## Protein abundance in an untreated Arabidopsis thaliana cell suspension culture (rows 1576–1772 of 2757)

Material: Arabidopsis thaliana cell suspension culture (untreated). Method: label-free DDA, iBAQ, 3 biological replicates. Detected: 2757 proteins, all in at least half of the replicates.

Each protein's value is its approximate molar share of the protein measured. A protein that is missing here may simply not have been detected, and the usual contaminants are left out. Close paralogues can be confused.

{"gene_or_accession": "AK2", "name": "Aspartokinase 2, chloroplastic", "share (ppm)": 46}
{"gene_or_accession": "CEQORH", "name": "Chloroplast envelope quinone oxidoreductase homolog", "share (ppm)": 46}
{"gene_or_accession": "At3g04600", "name": "Tryptophan--tRNA ligase, cytoplasmic", "share (ppm)": 46}
{"gene_or_accession": "At2g18510", "name": "RNA-binding (RRM/RBD/RNP motifs) family protein", "share (ppm)": 46}
{"gene_or_accession": "ACLA-3", "name": "ATP-citrate synthase alpha chain protein 3", "share (ppm)": 46}
{"gene_or_accession": "At1g03680", "name": "Thioredoxin M1, chloroplastic", "share (ppm)": 46}
{"gene_or_accession": "AT2G45730.1", "name": "eukaryotic initiation factor 3 gamma subunit family protein", "share (ppm)": 46}
{"gene_or_accession": "AT2G21385", "name": "unknown protein", "share (ppm)": 46}
{"gene_or_accession": "At5g24165", "name": "unknown protein", "share (ppm)": 46}
{"gene_or_accession": "LCD", "name": "L-cysteine desulfhydrase", "share (ppm)": 46}
{"gene_or_accession": "SEC6", "name": "Exocyst complex component SEC6", "share (ppm)": 45}
{"gene_or_accession": "PPC3-1.2", "name": "Probable protein phosphatase 2C 20", "share (ppm)": 45}
{"gene_or_accession": "AT3G61820.1", "name": "Eukaryotic aspartyl protease family protein", "share (ppm)": 45}
{"gene_or_accession": "RS31", "name": "Serine/arginine-rich splicing factor RS31", "share (ppm)": 45}
{"gene_or_accession": "AT5G42770", "name": "Maf-like protein", "share (ppm)": 45}
{"gene_or_accession": "At2g37660", "name": "Uncharacterized protein At2g37660, chloroplastic", "share (ppm)": 45}
{"gene_or_accession": "CIA1", "name": "Protein CIA1", "share (ppm)": 45}
{"gene_or_accession": "GLO5", "name": "Glycolate oxidase 3", "share (ppm)": 45}
{"gene_or_accession": "DELTA-OAT", "name": "Ornithine aminotransferase, mitochondrial", "share (ppm)": 45}
{"gene_or_accession": "CYTC-2", "name": "Cytochrome c-2", "share (ppm)": 45}
{"gene_or_accession": "At1g14650", "name": "Probable splicing factor 3A subunit 1", "share (ppm)": 44}
{"gene_or_accession": "RFC2", "name": "Replication factor C subunit 2", "share (ppm)": 44}
{"gene_or_accession": "At5g57950", "name": "26S proteasome regulatory subunit, putative", "share (ppm)": 44}
{"gene_or_accession": "PES", "name": "Pescadillo homolog", "share (ppm)": 44}
{"gene_or_accession": "At5g20660", "name": "Zn-dependent exopeptidases superfamily protein", "share (ppm)": 44}
{"gene_or_accession": "CAS1", "name": "Cycloartenol synthase", "share (ppm)": 44}
{"gene_or_accession": "At4g36750", "name": "Probable NAD(P)H dehydrogenase (quinone) FQR1-like 2", "share (ppm)": 44}
{"gene_or_accession": "IGPS", "name": "Indole-3-glycerol phosphate synthase, chloroplastic", "share (ppm)": 44}
{"gene_or_accession": "CXE5", "name": "Probable carboxylesterase 5", "share (ppm)": 44}
{"gene_or_accession": "SUC3", "name": "Sucrose transport protein SUC3", "share (ppm)": 44}
{"gene_or_accession": "At3g15360", "name": "Thioredoxin M4, chloroplastic", "share (ppm)": 44}
{"gene_or_accession": "At4g23670", "name": "Polyketide cyclase/dehydrase and lipid transport superfamily protein", "share (ppm)": 44}
{"gene_or_accession": "LACS9", "name": "Long chain acyl-CoA synthetase 9, chloroplastic", "share (ppm)": 44}
{"gene_or_accession": "AKHSDH1", "name": "Bifunctional aspartokinase/homoserine dehydrogenase 1, chloroplastic", "share (ppm)": 44}
{"gene_or_accession": "TIC22L", "name": "Protein TIC 22-like, chloroplastic", "share (ppm)": 44}
{"gene_or_accession": "TMN11", "name": "Transmembrane 9 superfamily member 11", "share (ppm)": 44}
{"gene_or_accession": "At1g31730", "name": "AP-4 complex subunit epsilon", "share (ppm)": 44}
{"gene_or_accession": "At1g80480", "name": "plastid transcriptionally active 17", "share (ppm)": 44}
{"gene_or_accession": "PUX11", "name": "Plant UBX domain-containing protein 11", "share (ppm)": 44}
{"gene_or_accession": "FTIP4/FTIP3", "name": "FT-interacting protein 4", "share (ppm)": 43}
{"gene_or_accession": "PRMT11", "name": "Protein arginine N-methyltransferase 1.1", "share (ppm)": 43}
{"gene_or_accession": "PFP-ALPHA1", "name": "Pyrophosphate--fructose 6-phosphate 1-phosphotransferase subunit alpha 1", "share (ppm)": 43}
{"gene_or_accession": "At1g22410", "name": "Class-II DAHP synthetase family protein", "share (ppm)": 43}
{"gene_or_accession": "At5g08530", "name": "NADH dehydrogenase [ubiquinone] flavoprotein 1, mitochondrial", "share (ppm)": 43}
{"gene_or_accession": "CYP19-2", "name": "Peptidyl-prolyl cis-trans isomerase CYP19-2", "share (ppm)": 43}
{"gene_or_accession": "EIF4A1/TIF4A-3", "name": "Eukaryotic initiation factor 4A-1", "share (ppm)": 43}
{"gene_or_accession": "At2g01600/At1g14910", "name": "Putative clathrin assembly protein At2g01600", "share (ppm)": 43}
{"gene_or_accession": "At3g45190", "name": "SIT4 phosphatase-associated family protein", "share (ppm)": 43}
{"gene_or_accession": "AT1G60850.3", "name": "DNA-directed RNA polymerase family protein", "share (ppm)": 43}
{"gene_or_accession": "At3g01800", "name": "Ribosome recycling factor", "share (ppm)": 43}
{"gene_or_accession": "At3g45740", "name": "hydrolase family protein / HAD-superfamily protein", "share (ppm)": 43}
{"gene_or_accession": "AT4G17720.1", "name": "RNA-binding (RRM/RBD/RNP motifs) family protein", "share (ppm)": 43}
{"gene_or_accession": "DGR2", "name": "Protein DUF642 L-GALACTONO-1,4-LACTONE-RESPONSIVE GENE 2", "share (ppm)": 43}
{"gene_or_accession": "KIN5C", "name": "Kinesin-like protein KIN-5C", "share (ppm)": 43}
{"gene_or_accession": "MCM6", "name": "DNA replication licensing factor MCM6", "share (ppm)": 43}
{"gene_or_accession": "At3g59500", "name": "Integral membrane HRF1 family protein", "share (ppm)": 43}
{"gene_or_accession": "NADP-ME4", "name": "NADP-dependent malic enzyme 4, chloroplastic", "share (ppm)": 42}
{"gene_or_accession": "At5g16730", "name": "WEB family protein At5g16730, chloroplastic", "share (ppm)": 42}
{"gene_or_accession": "MSR4", "name": "Peptide methionine sulfoxide reductase A4, chloroplastic", "share (ppm)": 42}
{"gene_or_accession": "At1g20050", "name": "Probable 3-beta-hydroxysteroid-Delta(8),Delta(7)-isomerase", "share (ppm)": 42}
{"gene_or_accession": "At5g13200", "name": "GEM-like protein 5", "share (ppm)": 42}
{"gene_or_accession": "AT3G12670.1", "name": "CTP synthase family protein", "share (ppm)": 42}
{"gene_or_accession": "AT5G21105", "name": "Plant L-ascorbate oxidase", "share (ppm)": 42}
{"gene_or_accession": "CLPB4", "name": "Chaperone protein ClpB4, mitochondrial", "share (ppm)": 42}
{"gene_or_accession": "RRP41", "name": "Exosome complex component RRP41 homolog", "share (ppm)": 42}
{"gene_or_accession": "MSBP1", "name": "Membrane steroid-binding protein 1", "share (ppm)": 42}
{"gene_or_accession": "AMC4", "name": "Metacaspase-4", "share (ppm)": 42}
{"gene_or_accession": "ASB2", "name": "Anthranilate synthase beta subunit 2, chloroplastic", "share (ppm)": 42}
{"gene_or_accession": "At5g24710", "name": "Transducin/WD40 repeat-like superfamily protein", "share (ppm)": 42}
{"gene_or_accession": "RH14", "name": "DEAD-box ATP-dependent RNA helicase 14", "share (ppm)": 42}
{"gene_or_accession": "At5g25070", "name": "unknown protein", "share (ppm)": 42}
{"gene_or_accession": "At5g60460", "name": "Preprotein translocase Sec, Sec61-beta subunit protein", "share (ppm)": 42}
{"gene_or_accession": "At3g03060", "name": "P-loop containing nucleoside triphosphate hydrolases superfamily protein", "share (ppm)": 42}
{"gene_or_accession": "accD", "name": "Acetyl-coenzyme A carboxylase carboxyl transferase subunit beta, chloroplastic", "share (ppm)": 41}
{"gene_or_accession": "AT5G66420", "name": "LOCATED IN: cellular_component unknown", "share (ppm)": 41}
{"gene_or_accession": "SAHH2", "name": "Adenosylhomocysteinase 2", "share (ppm)": 41}
{"gene_or_accession": "AT4G21660", "name": "proline-rich spliceosome-associated (PSP) family protein", "share (ppm)": 41}
{"gene_or_accession": "NAR1", "name": "Protein NAR1", "share (ppm)": 41}
{"gene_or_accession": "RPS16B", "name": "Small ribosomal subunit protein uS9y", "share (ppm)": 41}
{"gene_or_accession": "At3g28720", "name": "unknown protein", "share (ppm)": 41}
{"gene_or_accession": "At4g13720", "name": "Inosine triphosphate pyrophosphatase", "share (ppm)": 41}
{"gene_or_accession": "TTL", "name": "Uric acid degradation bifunctional protein TTL", "share (ppm)": 41}
{"gene_or_accession": "CYCLASE1/CYCLASE3", "name": "Cyclase-like protein 1", "share (ppm)": 41}
{"gene_or_accession": "GSTL2", "name": "Glutathione S-transferase L2, chloroplastic", "share (ppm)": 41}
{"gene_or_accession": "AT5G35430.1", "name": "Tetratricopeptide repeat (TPR)-like superfamily protein", "share (ppm)": 40}
{"gene_or_accession": "TMN8", "name": "Transmembrane 9 superfamily member 8", "share (ppm)": 40}
{"gene_or_accession": "EMB2731", "name": "ER membrane protein complex subunit 8/9 homolog", "share (ppm)": 40}
{"gene_or_accession": "S-ACP-DES6", "name": "Stearoyl-[acyl-carrier-protein] 9-desaturase 6, chloroplastic", "share (ppm)": 40}
{"gene_or_accession": "At5g64270", "name": "splicing factor, putative", "share (ppm)": 40}
{"gene_or_accession": "At2g03270", "name": "DNA-binding protein, putative", "share (ppm)": 40}
{"gene_or_accession": "AT5G40490.1", "name": "RNA-binding (RRM/RBD/RNP motifs) family protein", "share (ppm)": 40}
{"gene_or_accession": "MSI4", "name": "WD-40 repeat-containing protein MSI4", "share (ppm)": 40}
{"gene_or_accession": "PGIP2", "name": "Polygalacturonase inhibitor 2", "share (ppm)": 40}
{"gene_or_accession": "At1g79260", "name": "Peroxynitrite isomerase Rv2717c", "share (ppm)": 40}
{"gene_or_accession": "ECH2", "name": "Enoyl-CoA hydratase 2, peroxisomal", "share (ppm)": 40}
{"gene_or_accession": "LIF2", "name": "Heterogeneous nuclear ribonucleoprotein Q", "share (ppm)": 40}
{"gene_or_accession": "FTSH5", "name": "ATP-dependent zinc metalloprotease FTSH 5, chloroplastic", "share (ppm)": 40}
{"gene_or_accession": "AT1G19140.1", "name": "FUNCTIONS IN: molecular_function unknown", "share (ppm)": 39}
{"gene_or_accession": "NAT7", "name": "Nucleobase-ascorbate transporter 7", "share (ppm)": 39}
{"gene_or_accession": "PLP3B", "name": "Thioredoxin domain-containing protein PLP3B", "share (ppm)": 39}
{"gene_or_accession": "NFYC9", "name": "Nuclear transcription factor Y subunit C-9", "share (ppm)": 39}
{"gene_or_accession": "AAPT2/AAPT1", "name": "Choline/ethanolaminephosphotransferase 2", "share (ppm)": 39}
{"gene_or_accession": "AT1G76140", "name": "Prolyl oligopeptidase family protein", "share (ppm)": 39}
{"gene_or_accession": "CUL1", "name": "Cullin-1", "share (ppm)": 39}
{"gene_or_accession": "TSN2", "name": "Ribonuclease TUDOR 2", "share (ppm)": 39}
{"gene_or_accession": "FREE1", "name": "Protein FREE1", "share (ppm)": 39}
{"gene_or_accession": "At4g15545", "name": "Uncharacterized protein At4g15545", "share (ppm)": 39}
{"gene_or_accession": "At1g23180", "name": "ARM repeat superfamily protein", "share (ppm)": 39}
{"gene_or_accession": "At4g35850", "name": "Pentatricopeptide repeat-containing protein At4g35850, mitochondrial", "share (ppm)": 39}
{"gene_or_accession": "At1g69030", "name": "BSD domain-containing protein", "share (ppm)": 39}
{"gene_or_accession": "RDM1", "name": "Protein RDM1", "share (ppm)": 39}
{"gene_or_accession": "DER1", "name": "Derlin-1", "share (ppm)": 39}
{"gene_or_accession": "At4g09670", "name": "Uncharacterized oxidoreductase At4g09670", "share (ppm)": 38}
{"gene_or_accession": "PNP2", "name": "Polyribonucleotide nucleotidyltransferase 2, mitochondrial", "share (ppm)": 38}
{"gene_or_accession": "DSK2A", "name": "Ubiquitin domain-containing protein DSK2a", "share (ppm)": 38}
{"gene_or_accession": "EIF(ISO)4E", "name": "Eukaryotic translation initiation factor isoform 4E", "share (ppm)": 38}
{"gene_or_accession": "UKL1", "name": "Uridine/cytidine kinase UKL1, chloroplastic", "share (ppm)": 38}
{"gene_or_accession": "VHA-a2", "name": "V-type proton ATPase subunit a2", "share (ppm)": 38}
{"gene_or_accession": "SKD1", "name": "Protein SUPPRESSOR OF K(+) TRANSPORT GROWTH DEFECT 1", "share (ppm)": 38}
{"gene_or_accession": "AP2M", "name": "AP-2 complex subunit mu", "share (ppm)": 38}
{"gene_or_accession": "At1g60080", "name": "3-5-exoribonuclease family protein", "share (ppm)": 38}
{"gene_or_accession": "PAP4", "name": "Probable plastid-lipid-associated protein 4, chloroplastic", "share (ppm)": 38}
{"gene_or_accession": "At5g10730", "name": "NAD(P)-binding Rossmann-fold superfamily protein", "share (ppm)": 37}
{"gene_or_accession": "AGD5", "name": "ADP-ribosylation factor GTPase-activating protein AGD5", "share (ppm)": 37}
{"gene_or_accession": "CYP19-4", "name": "Peptidyl-prolyl cis-trans isomerase CYP19-4", "share (ppm)": 37}
{"gene_or_accession": "At4g35905", "name": "unknown protein", "share (ppm)": 37}
{"gene_or_accession": "APM1", "name": "Aminopeptidase M1", "share (ppm)": 37}
{"gene_or_accession": "AT3G04710", "name": "ankyrin repeat family protein", "share (ppm)": 37}
{"gene_or_accession": "NIT2", "name": "Nitrilase 2", "share (ppm)": 37}
{"gene_or_accession": "STT3B", "name": "Dolichyl-diphosphooligosaccharide--protein glycosyltransferase subunit STT3B", "share (ppm)": 37}
{"gene_or_accession": "At1g26750", "name": "unknown protein", "share (ppm)": 37}
{"gene_or_accession": "AT2G16940", "name": "Splicing factor, CC1-like", "share (ppm)": 37}
{"gene_or_accession": "CFIS2", "name": "Pre-mRNA cleavage factor Im 25 kDa subunit 2", "share (ppm)": 37}
{"gene_or_accession": "At1g27530", "name": "Ubiquitin-fold modifier-conjugating enzyme 1", "share (ppm)": 37}
{"gene_or_accession": "ERD14", "name": "Dehydrin ERD14", "share (ppm)": 37}
{"gene_or_accession": "LACS7", "name": "Long chain acyl-CoA synthetase 7, peroxisomal", "share (ppm)": 37}
{"gene_or_accession": "ABCF3", "name": "ABC transporter F family member 3", "share (ppm)": 37}
{"gene_or_accession": "HDT4", "name": "Histone deacetylase HDT4", "share (ppm)": 37}
{"gene_or_accession": "FTSH4", "name": "ATP-dependent zinc metalloprotease FTSH 4, mitochondrial", "share (ppm)": 36}
{"gene_or_accession": "ABCI7", "name": "Protein ABCI7, chloroplastic", "share (ppm)": 36}
{"gene_or_accession": "CBR1", "name": "NADH--cytochrome b5 reductase 1", "share (ppm)": 36}
{"gene_or_accession": "CCT6B", "name": "T-complex protein 1 subunit zeta 2", "share (ppm)": 36}
{"gene_or_accession": "PHF1", "name": "SEC12-like protein 1", "share (ppm)": 36}
{"gene_or_accession": "RAD52-1", "name": "DNA repair RAD52-like protein 1, mitochondrial", "share (ppm)": 36}
{"gene_or_accession": "CSY2", "name": "Citrate synthase 2, peroxisomal", "share (ppm)": 36}
{"gene_or_accession": "AT5G66860.1", "name": "Ribosomal protein L25/Gln-tRNA synthetase, anti-codon-binding domain", "share (ppm)": 36}
{"gene_or_accession": "AT4G14000.1", "name": "Putative methyltransferase family protein", "share (ppm)": 36}
{"gene_or_accession": "HCF101", "name": "Fe-S cluster assembly factor HCF101, chloroplastic", "share (ppm)": 36}
{"gene_or_accession": "psaD1/PSAD2", "name": "Photosystem I reaction center subunit II-1, chloroplastic", "share (ppm)": 36}
{"gene_or_accession": "AT5G10330.3", "name": "histidinol phosphate aminotransferase 1", "share (ppm)": 36}
{"gene_or_accession": "CLPR1", "name": "ATP-dependent Clp protease proteolytic subunit-related protein 1, chloroplastic", "share (ppm)": 36}
{"gene_or_accession": "SRK2I/SRK2D/SRK2E", "name": "Serine/threonine-protein kinase SRK2I", "share (ppm)": 36}
{"gene_or_accession": "HLP", "name": "Large ribosomal subunit protein uL14mz", "share (ppm)": 36}
{"gene_or_accession": "AT3G22950.2", "name": "ADP-ribosylation factor C1", "share (ppm)": 36}
{"gene_or_accession": "CLB", "name": "Calcium-dependent lipid-binding protein", "share (ppm)": 36}
{"gene_or_accession": "FAP1", "name": "Fatty-acid-binding protein 1", "share (ppm)": 36}
{"gene_or_accession": "PATL2", "name": "Patellin-2", "share (ppm)": 36}
{"gene_or_accession": "BRO1", "name": "Vacuolar-sorting protein BRO1", "share (ppm)": 36}
{"gene_or_accession": "AT4G35490.1", "name": "mitochondrial ribosomal protein L11", "share (ppm)": 36}
{"gene_or_accession": "XPO1", "name": "Protein EXPORTIN 1A", "share (ppm)": 35}
{"gene_or_accession": "ECR1", "name": "NEDD8-activating enzyme E1 catalytic subunit", "share (ppm)": 35}
{"gene_or_accession": "DEK3", "name": "DEK domain-containing chromatin-associated protein 3", "share (ppm)": 35}
{"gene_or_accession": "CIB22", "name": "NADH dehydrogenase [ubiquinone] 1 beta subcomplex subunit 9", "share (ppm)": 35}
{"gene_or_accession": "EML3", "name": "Protein EMSY-LIKE 3", "share (ppm)": 35}
{"gene_or_accession": "RFNR1", "name": "Ferredoxin--NADP reductase, root isozyme 1, chloroplastic", "share (ppm)": 35}
{"gene_or_accession": "At1g09150", "name": "pseudouridine synthase and archaeosine transglycosylase (PUA) domain-containing protein", "share (ppm)": 35}
{"gene_or_accession": "At5g58110", "name": "chaperone binding", "share (ppm)": 35}
{"gene_or_accession": "SLY1", "name": "SEC1 family transport protein SLY1", "share (ppm)": 35}
{"gene_or_accession": "CYT1/At3g55590", "name": "Mannose-1-phosphate guanylyltransferase 1", "share (ppm)": 35}
{"gene_or_accession": "At1g77550", "name": "tubulin-tyrosine ligases", "share (ppm)": 35}
{"gene_or_accession": "At1g80270", "name": "Pentatricopeptide repeat-containing protein At1g80270, mitochondrial", "share (ppm)": 35}
{"gene_or_accession": "AT5G53150.1", "name": "DNAJ heat shock N-terminal domain-containing protein", "share (ppm)": 35}
{"gene_or_accession": "RHON1", "name": "Rho-N domain-containing protein 1, chloroplastic", "share (ppm)": 34}
{"gene_or_accession": "At3g01520", "name": "Universal stress protein A-like protein", "share (ppm)": 34}
{"gene_or_accession": "SKIP", "name": "SNW/SKI-interacting protein", "share (ppm)": 34}
{"gene_or_accession": "AT1G22660", "name": "Polynucleotide adenylyltransferase family protein", "share (ppm)": 34}
{"gene_or_accession": "At1g65030", "name": "Transducin/WD40 repeat-like superfamily protein", "share (ppm)": 34}
{"gene_or_accession": "CDC5", "name": "Cell division cycle 5-like protein", "share (ppm)": 34}
{"gene_or_accession": "GEP", "name": "Probable glutamyl endopeptidase, chloroplastic", "share (ppm)": 34}
{"gene_or_accession": "MAP2B", "name": "Methionine aminopeptidase 2B", "share (ppm)": 34}
{"gene_or_accession": "OOP", "name": "Organellar oligopeptidase A, chloroplastic/mitochondrial", "share (ppm)": 34}
{"gene_or_accession": "At4g38370", "name": "Phosphoglycerate mutase family protein", "share (ppm)": 34}
{"gene_or_accession": "APS4", "name": "ATP sulfurylase 4, chloroplastic", "share (ppm)": 34}
{"gene_or_accession": "RPOT2", "name": "DNA-directed RNA polymerase 2, chloroplastic/mitochondrial", "share (ppm)": 34}
{"gene_or_accession": "RPL7A", "name": "Large ribosomal subunit protein uL30z", "share (ppm)": 34}
{"gene_or_accession": "At5g23250", "name": "Succinate--CoA ligase [ADP-forming] subunit alpha-2, mitochondrial", "share (ppm)": 34}
{"gene_or_accession": "RAD23C", "name": "Ubiquitin receptor RAD23c", "share (ppm)": 34}
{"gene_or_accession": "LARP1A", "name": "La-related protein 1A", "share (ppm)": 34}
{"gene_or_accession": "PPOX2", "name": "Pyridoxine/pyridoxamine 5'-phosphate oxidase 2", "share (ppm)": 34}
{"gene_or_accession": "NUP35", "name": "Nuclear pore complex protein NUP35", "share (ppm)": 34}
{"gene_or_accession": "EIF4G", "name": "Eukaryotic translation initiation factor 4G", "share (ppm)": 34}
{"gene_or_accession": "ALY1", "name": "THO complex subunit 4A", "share (ppm)": 34}
{"gene_or_accession": "PDS5C", "name": "Sister chromatid cohesion protein PDS5 homolog C", "share (ppm)": 34}
{"gene_or_accession": "COR47", "name": "Dehydrin COR47", "share (ppm)": 34}
{"gene_or_accession": "SBP1", "name": "Selenium-binding protein 1", "share (ppm)": 33}
{"gene_or_accession": "MED18", "name": "Mediator of RNA polymerase II transcription subunit 18", "share (ppm)": 33}
{"gene_or_accession": "PUR2", "name": "Phosphoribosylamine--glycine ligase, chloroplastic", "share (ppm)": 33}